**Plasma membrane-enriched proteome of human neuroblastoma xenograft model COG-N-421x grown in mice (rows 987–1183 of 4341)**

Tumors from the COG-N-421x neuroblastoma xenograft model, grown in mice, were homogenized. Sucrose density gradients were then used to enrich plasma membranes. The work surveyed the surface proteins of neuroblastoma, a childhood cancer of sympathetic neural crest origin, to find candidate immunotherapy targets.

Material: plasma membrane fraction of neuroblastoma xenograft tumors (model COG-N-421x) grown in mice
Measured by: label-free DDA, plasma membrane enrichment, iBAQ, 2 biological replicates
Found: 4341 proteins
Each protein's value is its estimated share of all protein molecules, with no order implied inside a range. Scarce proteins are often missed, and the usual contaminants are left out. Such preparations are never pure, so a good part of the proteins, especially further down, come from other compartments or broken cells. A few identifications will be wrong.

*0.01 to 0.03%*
ABHD17B	known location: cell membrane and recycling endosome membrane
ACSL3	known location: mitochondrion and peroxisome
ADGRL2	known location: postsynaptic cell membrane
AIMP1	known location: nucleus and cytoplasm
AIP	known location: cytoplasm
ALB	known location: secreted
ALK	known location: cell membrane
ANO6	known location: cell membrane
ANXA7
ARL8A	known location: late endosome membrane and lysosome
ARPC2	known location: cytoplasm and cytoskeleton
ATL2	known location: endoplasmic reticulum
ATP11A	known location: cell membrane and early endosome
ATP6V1H	known location: cytoplasmic vesicle and clathrin-coated vesicle membrane
BCL2	known location: mitochondrion and nucleus
CBS	known location: cytoplasm and nucleus
CCNY	known location: cell membrane and nucleus
CD151	known location: cell membrane
CD276	known location: membrane
CIRBP	known location: nucleus and nucleoplasm
CNDP2	known location: cytoplasm
CNN3
CNPY3	known location: endoplasmic reticulum
COPB2	known location: cytoplasm and cytosol
COPZ1	known location: cytoplasm and Golgi
CORO1C	known location: cell membrane and cell projection
CPE	known location: cytoplasmic vesicle and secretory vesicle
CSNK2B	known location: nucleus
CYBC1	known location: endoplasmic reticulum
CYRIB	known location: membrane and mitochondrion
DDX19A	known location: cytoplasm and nucleus
DDX39A	known location: nucleus and cytoplasm
DEK	known location: nucleus
DERL2	known location: endoplasmic reticulum
DLD	known location: mitochondrion and nucleus
DNAJC11	known location: mitochondrion
DPM1	known location: endoplasmic reticulum
DYNLT3	known location: nucleus and cytoplasm
EIF3H	known location: cytoplasm
EIF3L	known location: cytoplasm
EIF4A3	known location: nucleus and cytoplasm
EPHB2	known location: cell membrane and cell projection
FYCO1	known location: cytoplasmic vesicle and autophagosome
GABARAP/GABARAPL1	known location: cytoplasmic vesicle and autophagosome membrane
GBA1	known location: lysosome
GGH	known location: secreted and extracellular space
GK/GK3	known location: mitochondrion and nucleus
GOSR2	known location: Golgi and endoplasmic reticulum
HPRT1	known location: cytoplasm
IGF2	known location: secreted
KPNA3	known location: cytoplasm and nucleus
LSS	known location: endoplasmic reticulum
LYPLA2	known location: cytoplasm
MAP2K2	known location: cytoplasm and membrane
MAT2A
MAVS	known location: mitochondrion and peroxisome
MCM3	known location: nucleus and chromosome
MCOLN1	known location: late endosome membrane and lysosome
MESD	known location: endoplasmic reticulum
MFSD9	known location: membrane
MSMO1	known location: endoplasmic reticulum
MSN	known location: cell membrane and cytoplasm
MYO1B
NDUFA11	known location: mitochondrion
NDUFA6	known location: mitochondrion
NEGR1	known location: cell membrane
NENF	known location: secreted and extracellular space
NONO	known location: nucleus and nucleolus
NSFL1C	known location: nucleus and Golgi
NTMT1	known location: nucleus
NUDC	known location: cytoplasm and cytoskeleton
NUP93	known location: nucleus and nuclear pore complex
PA2G4	known location: cytoplasm and nucleus
PAM16	known location: mitochondrion
PI4K2A	known location: Golgi and membrane raft
PIGK	known location: endoplasmic reticulum
PITPNB	known location: Golgi and endoplasmic reticulum
PPM1G	known location: cytoplasm and membrane
PRPS1
PSMC6	known location: cytoplasm and nucleus
PSMD1
PSMD11	known location: nucleus and cytoplasm
PSMD2
PSME1
PTK7	known location: membrane and cell junction
RAB22A	known location: endosome membrane and cell membrane
RAB3C	known location: cell membrane
RAP2A	known location: midbody and cell projection
RARS1	known location: cytoplasm and cytosol
RBX1	known location: cytoplasm and nucleus
RPL34	known location: cytoplasm and cytosol
RTL1	known location: membrane
RTN3	known location: endoplasmic reticulum and Golgi
SARM1	known location: cytoplasm and cell projection
SCCPDH
SCRIB	known location: cell membrane and cell junction
SEC63	known location: endoplasmic reticulum
SEPTIN9	known location: cytoplasm and cytoskeleton
SLC30A1	known location: cell membrane and basolateral cell membrane
SLC38A2	known location: cell membrane
SLC39A6	known location: cell membrane and cell projection
SMPD3	known location: Golgi and cell membrane
SNU13	known location: nucleus and nucleolus
SNX3	known location: early endosome and cytoplasmic vesicle
SSBP1	known location: mitochondrion
TFRC	known location: cell membrane and melanosome
TIMM9	known location: mitochondrion
TIMMDC1	known location: mitochondrion
TKT
TLN1	known location: cell projection and ruffle membrane
TMEFF1	known location: cell membrane
TMEM109	known location: nucleus and endoplasmic reticulum
TMEM192	known location: lysosome and late endosome
TMOD1	known location: cytoplasm and cytoskeleton
TRA2B	known location: nucleus
TSPAN7	known location: membrane
TUBB4A	known location: cytoplasm and cytoskeleton
TXNL1	known location: cytoplasm and nucleus
U2AF2	known location: nucleus
UBTD2	known location: cytoplasm
UBXN4	known location: endoplasmic reticulum and nucleus
UFSP2	known location: endoplasmic reticulum and cytoplasm
UMPS
VPS35	known location: cytoplasm and membrane
VPS45	known location: Golgi and endosome membrane
VTI1B	known location: early endosome membrane and late endosome membrane
YIPF4	known location: Golgi

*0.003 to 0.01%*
ACO2	known location: mitochondrion
ANP32B	known location: nucleus and cytoplasm
ATL1	known location: endoplasmic reticulum and Golgi
BUB3	known location: nucleus and chromosome
CADM4	known location: membrane
CAMKV	known location: cell membrane and cytoplasmic vesicle membrane
CCDC47	known location: endoplasmic reticulum and rough endoplasmic reticulum membrane
CNTNAP2	known location: membrane and cell projection
COA7	known location: mitochondrion
COPA	known location: cytoplasm and Golgi
CTPS1	known location: cytoplasm and cytosol
DARS1	known location: cytoplasm and cytosol
DDAH1
DHCR24	known location: endoplasmic reticulum and Golgi
EIF2S3	known location: cytoplasm and cytosol
EIF3C/EIF3CL	known location: cytoplasm
EIF4H	known location: cytoplasm and perinuclear region
EMC7	known location: endoplasmic reticulum
FAM171A2	known location: membrane
FARP1	known location: cell membrane and synapse
FBLN1	known location: secreted and extracellular space
FKBP1A	known location: cytoplasm and cytosol
FKBP2	known location: endoplasmic reticulum
FKBP3	known location: nucleus
GLUD1/GLUD2	known location: mitochondrion and endoplasmic reticulum
HIGD2A	known location: mitochondrion
HLA-A	known location: cell membrane and endoplasmic reticulum
IGF2BP1	known location: nucleus and cytoplasm
IPO7	known location: cytoplasm and nucleus
IPO9	known location: cytoplasm and nucleus
ITGA1	known location: membrane
KIF5B	known location: cytoplasm and cytoskeleton
LCLAT1	known location: endoplasmic reticulum
LGALS3	known location: cytoplasm and nucleus
LIMS1	known location: cell junction and focal adhesion
LMAN2L	known location: endoplasmic reticulum and Golgi
LRP1	known location: cell membrane and membrane
LRRC8A	known location: cell membrane and lysosome
LSM2	known location: nucleus
MOB1A/MOB1B
MTHFD1	known location: cytoplasm
NAPG	known location: membrane and Golgi
NDUFS7	known location: mitochondrion
OSBPL8	known location: endoplasmic reticulum and nucleus
PDHA1	known location: mitochondrion
PFDN5	known location: nucleus and cytoplasm
PMVK	known location: cytoplasm and cytosol
PRKDC	known location: nucleus and nucleolus
PSEN2	known location: endoplasmic reticulum and Golgi
PSMB4	known location: cytoplasm and nucleus
PSMC3	known location: cytoplasm and nucleus
PSMC4	known location: cytoplasm and nucleus
PSMD13
RBM3	known location: nucleus and cytoplasm
RBM39	known location: nucleus
REEP5	known location: endoplasmic reticulum and sarcoplasmic reticulum membrane
RETREG3	known location: endoplasmic reticulum
RTCB	known location: nucleus and cytoplasm
SDF2	known location: secreted
SFPQ	known location: nucleus and cytoplasm
SFT2D3	known location: membrane
SLC35B2	known location: Golgi
SLC35F6	known location: mitochondrion and lysosome
SLC39A10	known location: cell membrane and apical cell membrane
TIMP2	known location: secreted
TMEM11	known location: mitochondrion
TPI1	known location: cytoplasm
TSPAN14	known location: cell membrane
TYMS	known location: nucleus and cytoplasm
ZC3HAV1L